# Francisella tularensis FTN_0915 Uncharacterized protein [A0Q6D8]

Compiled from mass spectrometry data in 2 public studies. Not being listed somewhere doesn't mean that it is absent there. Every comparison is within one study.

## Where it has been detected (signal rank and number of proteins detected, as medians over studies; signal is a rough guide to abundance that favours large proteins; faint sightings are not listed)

• cultured cells [#510 of 1300 (1 study)]

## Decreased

• membrane-enriched fraction of Francisella tularensis subsp. novicida U112 cultures; lpxD1 null mutant vs wild type, both at 18 °C: 2.3x (n=3)
• membrane-enriched fraction of Francisella tularensis subsp. novicida U112 cultures; lpxD1 null mutant vs wild type, both at 21 °C: 2.7x (n=3)